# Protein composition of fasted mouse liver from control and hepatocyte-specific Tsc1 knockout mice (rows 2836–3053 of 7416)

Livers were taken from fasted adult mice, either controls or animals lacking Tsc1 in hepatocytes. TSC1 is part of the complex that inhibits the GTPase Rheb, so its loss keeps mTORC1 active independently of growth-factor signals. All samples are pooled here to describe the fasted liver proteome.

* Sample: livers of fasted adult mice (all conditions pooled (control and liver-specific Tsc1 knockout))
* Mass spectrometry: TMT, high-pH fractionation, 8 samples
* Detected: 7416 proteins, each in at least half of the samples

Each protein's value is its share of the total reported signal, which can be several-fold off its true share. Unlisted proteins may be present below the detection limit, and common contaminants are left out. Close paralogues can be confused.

Serpinf1 [P97298]: 85 ppm; Nudt5 [Q9JKX6]: 85 ppm; Rin3 [P59729]: 85 ppm; Ppp1r10 [Q80W00]: 84 ppm; Letmd1 [Q924L1]: 84 ppm; Zw10 [O54692]: 84 ppm; Ceacam1 [P31809]: 84 ppm; Herc1 [E9PZP8]: 84 ppm; Atp5f1d [Q9D3D9]: 84 ppm; Ppt1 [O88531]: 84 ppm; Oxnad1 [Q8VE38]: 84 ppm; Nup62 [Q63850]: 84 ppm; Rhog [P84096]: 84 ppm; Rcn2 [Q8BP92]: 84 ppm; Abi1 [Q8CBW3]: 84 ppm; Naa35 [Q6PHQ8]: 84 ppm.
Nid2 [O88322]: 84 ppm; Bltp3b [A2RSJ4]: 84 ppm; Seh1l [Q8R2U0]: 84 ppm; Clec3b [P43025]: 84 ppm; Ccs [Q9WU84]: 84 ppm; Snu13 [Q9D0T1]: 84 ppm; Rnps1 [Q99M28]: 84 ppm; Apol9b [Q8C7I4]: 83 ppm; Gosr1 [O88630]: 83 ppm; Ptbp3 [Q8BHD7]: 83 ppm; Prcp [Q7TMR0]: 83 ppm; Clcc1 [Q99LI2]: 83 ppm; Ufc1 [Q9CR09]: 83 ppm; Rnf20 [Q5DTM8]: 83 ppm; Gmppb [Q8BTZ7]: 83 ppm; Rab17 [P35292]: 83 ppm.
Arih1 [Q9Z1K5]: 83 ppm; Cygb [Q9CX80]: 83 ppm; Cdk6 [Q64261]: 83 ppm; Dhrs7b [Q99J47]: 83 ppm; Rbks [Q8R1Q9]: 83 ppm; Npl [Q9DCJ9]: 83 ppm; Cdk5 [P49615]: 83 ppm; Pecam1 [Q08481]: 83 ppm; Rusf1 [Q91W34]: 82 ppm; Lypla2 [Q9WTL7]: 82 ppm; Rheb [Q921J2]: 82 ppm; Eif2b3 [B1AUN2]: 82 ppm; Rnmt [Q9D0L8]: 82 ppm; Elac2 [Q80Y81]: 82 ppm; Hmga1 [P17095]: 82 ppm; Inpp5d [Q9ES52]: 82 ppm.
Pard3 [Q99NH2]: 82 ppm; Gabarapl1 [Q8R3R8]: 82 ppm; Psmg2 [Q9EST4]: 82 ppm; Itih5 [Q8BJD1]: 82 ppm; Pcnp [Q6P8I4]: 82 ppm; Triobp [Q99KW3]: 82 ppm; Pex16 [Q91XC9]: 82 ppm; Daam1 [Q8BPM0]: 82 ppm; Rae1 [Q8C570]: 82 ppm; Fkbp1a [P26883]: 82 ppm; Ints7 [Q7TQK1]: 82 ppm; Evi5 [E9PWR7]: 81 ppm; Nudt4 [Q8R2U6]: 81 ppm; Sympk [Q80X82]: 81 ppm; Pawr [Q925B0]: 81 ppm; Sbf1 [Q6ZPE2]: 81 ppm.
Thoc1 [Q8R3N6]: 81 ppm; Mbnl1 [A0A0A6YWB0]: 81 ppm; Nras [P08556]: 81 ppm; Nudt16 [Q6P3D0]: 81 ppm; Uba5 [Q8VE47]: 81 ppm; Ibtk [Q6ZPR6]: 81 ppm; Rbm12 [Q8R4X3]: 81 ppm; M6pr [P24668]: 81 ppm; Saraf [Q8R3Q0]: 81 ppm; Epb41l5 [Q8BGS1]: 81 ppm; Irak4 [Q8R4K2]: 81 ppm; Ciapin1 [Q8WTY4]: 81 ppm; Q91Z58 (Uncharacterized protein C6orf132 homolog): 81 ppm; Plxnb1 [Q8CJH3]: 81 ppm; Ctsl [P06797]: 81 ppm; Rpl37a [P61514]: 81 ppm.
Rps21 [Q9CQR2]: 81 ppm; Gmfb [Q9CQI3]: 81 ppm; Prkca [Q4VA93]: 81 ppm; Ptcd2 [Q8R3K3]: 80 ppm; Fryl [F8VQ05]: 80 ppm; Prpsap2 [Q8R574]: 80 ppm; Magt1 [Q9CQY5]: 80 ppm; Vav2 [Q60992]: 80 ppm; Asns [Q61024]: 80 ppm; Pisd [Q8BSF4]: 80 ppm; Ormdl2 [Q9CQZ0]: 80 ppm; Cog1 [Q9Z160]: 80 ppm; Rpl18 [P35980]: 80 ppm; Rbm28 [Q8CGC6]: 80 ppm; Mrpl41 [Q9CQN7]: 80 ppm; Ctss [O70370]: 80 ppm.
Itsn2 [Q9Z0R6]: 80 ppm; Ctsz [Q9WUU7]: 80 ppm; Gtpbp1 [O08582]: 80 ppm; Pgap1 [Q3UUQ7]: 80 ppm; Rps5 [P97461]: 80 ppm; Sik3 [Q6P4S6]: 80 ppm; Carm1 [Q9WVG6]: 80 ppm; Ndufs5 [Q99LY9]: 80 ppm; Znf207 [Q9JMD0]: 80 ppm; Isyna1 [Q9JHU9]: 79 ppm; Hspa12a [Q8K0U4]: 79 ppm; Cog2 [Q921L5]: 79 ppm; Lamp1 [P11438]: 79 ppm; Mapk3 [Q63844]: 79 ppm; Ndufaf7 [Q9CWG8]: 79 ppm; Nedd8 [P29595]: 79 ppm.
Pik3r4 [Q8VD65]: 79 ppm; Mink1 [Q9JM52]: 79 ppm; Hspa14 [Q99M31]: 79 ppm; Dock9 [Q8BIK4]: 79 ppm; Yars2 [Q8BYL4]: 79 ppm; Ap2s1 [P62743]: 79 ppm; Rps8 [P62242]: 79 ppm; Opa3 [Q505D7]: 79 ppm; Prdx4 [O08807]: 79 ppm; Ubr3 [Q5U430]: 79 ppm; Ppm1k [Q8BXN7]: 79 ppm; Psmg3 [Q9CZH3]: 79 ppm; Fam98b [Q80VD1]: 79 ppm; Pxmp2 [P42925]: 79 ppm; Nhsl3 [A2A7S8]: 79 ppm; Tapt1 [Q4VBD2]: 79 ppm.
Eif2b1 [Q99LC8]: 79 ppm; Shroom2 [A2ALU4]: 79 ppm; Ilkap [Q8R0F6]: 79 ppm; Cstf1 [Q99LC2]: 79 ppm; Nfxl1 [E9Q8I7]: 79 ppm; Parn [Q8VDG3]: 79 ppm; Paip1 [F6Y616]: 79 ppm; Spcs1 [Q9D958]: 79 ppm; Tubb6 [Q922F4]: 78 ppm; Dcn [P28654]: 78 ppm; Basp1 [Q91XV3]: 78 ppm; Adipoq [Q60994]: 78 ppm; Pam16 [Q9CQV1]: 78 ppm; Safb2 [Q80YR5]: 78 ppm; Ptpa [P58389]: 78 ppm; Dennd4a [E9Q8V6]: 78 ppm.
Dab2 [P98078]: 78 ppm; Ggt5 [Q9Z2A9]: 78 ppm; Zfyve16 [Q80U44]: 78 ppm; Dync1li2 [Q6PDL0]: 78 ppm; Gid8 [Q9D7M1]: 78 ppm; Nubpl [Q9CWD8]: 78 ppm; Vps16 [Q920Q4]: 78 ppm; Scd1/Scd3 [P13516]: 78 ppm; Plod1 [Q9R0E2]: 78 ppm; Napg [Q9CWZ7]: 78 ppm; Slc14a1 [Q8VHL0]: 78 ppm; Itga2b [Q9QUM0]: 78 ppm; Gnaq [P21279]: 78 ppm; Emc2 [Q9CRD2]: 78 ppm; Mcu [Q3UMR5]: 78 ppm; Ppp6c [Q9CQR6]: 78 ppm.
Use1 [Q9CQ56]: 78 ppm; Abhd12 [Q99LR1]: 78 ppm; Akap8 [Q9DBR0]: 78 ppm; Atp9b [P98195]: 78 ppm; Sphk2 [Q9JIA7]: 78 ppm; Phka1 [P18826]: 78 ppm; Prkacb [P68181]: 78 ppm; Cryzl1 [Q921W4]: 77 ppm; Zc3h14 [Q8BJ05]: 77 ppm; Tmem126a [Q9D8Y1]: 77 ppm; Fyb1 [O35601]: 77 ppm; Sco1 [Q5SUC9]: 77 ppm; Rabgap1l [A6H6A9]: 77 ppm; Prkaca [P05132]: 77 ppm; Acyp1 [P56376]: 77 ppm; Rbm17 [Q8JZX4]: 77 ppm.
Focad [A2AKG8]: 77 ppm; Aak1 [Q3UHJ0]: 77 ppm; Mib1 [Q80SY4]: 77 ppm; Dhodh [O35435]: 77 ppm; Commd4 [Q9CQ02]: 77 ppm; Cherp [Q8CGZ0]: 77 ppm; Ndufa11 [Q9D8B4]: 77 ppm; Eif3k [Q9DBZ5]: 77 ppm; P01843 (Ig lambda-1 chain C region): 77 ppm; mt-Nd2 [P03893]: 77 ppm; Hectd3 [Q3U487]: 77 ppm; Cr1l [Q64735]: 77 ppm; Rab35 [Q6PHN9]: 77 ppm; Vamp7 [P70280]: 77 ppm; Snrnp40 [Q6PE01]: 77 ppm; Mcee [Q9D1I5]: 77 ppm.
Nt5c [Q9JM14]: 77 ppm; Prkab1 [Q9R078]: 77 ppm; Dtd2 [Q8BHA3]: 77 ppm; Q8VE95 (UPF0598 protein C8orf82 homolog): 77 ppm; Mrpl4 [Q9DCU6]: 77 ppm; Me2 [Q99KE1]: 77 ppm; Ctps1 [P70698]: 77 ppm; Atg2a [Q6P4T0]: 77 ppm; Slco1a1 [Q9QXZ6]: 76 ppm; Ndufaf3 [Q9JKL4]: 76 ppm; Pum1 [Q80U78]: 76 ppm; Mrto4 [Q9D0I8]: 76 ppm; Slirp [Q9D8T7]: 76 ppm; Cers2 [Q924Z4]: 76 ppm; Mvd [Q99JF5]: 76 ppm; Uap1 [Q91YN5]: 76 ppm.
Rab12 [P35283]: 76 ppm; Clca3a1 [Q9QX15]: 76 ppm; Ipo4 [Q8VI75]: 76 ppm; Tlcd4 [Q8CGF5]: 76 ppm; Cyrib [Q921M7]: 76 ppm; Fau [P62862]: 76 ppm; Gmppa [Q922H4]: 76 ppm; Rmc1 [Q8VC42]: 76 ppm; Hpgd [Q8VCC1]: 76 ppm; Gmpr2 [Q99L27]: 76 ppm.